== Bifunctional cytochrome P450/NADPH--P450 reductase (NCU05185) in Neurospora crassa ==

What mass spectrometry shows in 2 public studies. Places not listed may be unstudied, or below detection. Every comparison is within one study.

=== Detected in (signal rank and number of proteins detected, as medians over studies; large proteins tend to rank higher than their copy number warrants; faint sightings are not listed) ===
  mycelium — rank 500 of 3600 (1 study)
  conidia — rank 620 of 3600 (1 study)
  cultured cells — rank 1700 of 3600 (1 study)